**PA1076 (Acetyl-CoA carboxylase alpha subunit) in Pseudomonas aeruginosa**

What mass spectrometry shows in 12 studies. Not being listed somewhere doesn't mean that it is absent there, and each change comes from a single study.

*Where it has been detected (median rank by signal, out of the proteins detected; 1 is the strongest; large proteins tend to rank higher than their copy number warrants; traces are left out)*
- cultured cells — no. 740 of 2800 (9 studies, middle half 680 to 800)
- intracellular in epithelial cells (Pseudomonas aeruginosa with Homo sapiens) — no. 1300 of 4200 (1 study)
- cultured cells (Pseudomonas aeruginosa with Pseudomonas phage phiKZ) — no. 1700 of 3300 (1 study)
- cultured cells (Pseudomonas aeruginosa with Pseudomonas phage WCHPA-P1) — no. 2200 of 3400 (1 study)

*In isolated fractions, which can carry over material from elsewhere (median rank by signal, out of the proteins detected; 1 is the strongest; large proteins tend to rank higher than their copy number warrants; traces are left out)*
- cultured cells, soluble fraction — no. 550 of 2200 (1 study)

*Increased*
- Pseudomonas aeruginosa clinical isolate LESB58 grown in cation-adjusted Mueller-Hinton broth | hydrogen peroxide (2 h) vs untreated 2 h control | 2.1-fold (n=4)
- Pseudomonas aeruginosa cultured in LB medium to early stationary phase | oxaborole-resistant mutant 10 vs wild type | 1.9-fold (n=4)
- Pseudomonas aeruginosa cultured in LB medium to early stationary phase | oxaborole-resistant mutant 11 vs wild type | 1.8-fold (n=4)
- Pseudomonas aeruginosa PAO1 cells | 10 µM D3 vs DMSO | 2-fold (n=4)

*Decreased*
- Pseudomonas aeruginosa clinical isolate LESB58 grown in cation-adjusted Mueller-Hinton broth | carbenicillin (4 h) vs untreated 4 h control | 2.7-fold (n=4)
- Pseudomonas aeruginosa clinical isolate LESB58 grown in cation-adjusted Mueller-Hinton broth | piperacillin (4 h) vs untreated 4 h control | 1.8-fold (n=4)

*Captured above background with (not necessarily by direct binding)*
- probe-labelled, biotin-enriched proteins from Pseudomonas aeruginosa PAO1 cells | heme probe IW02 vs DMSO | 2.1-fold (n=4)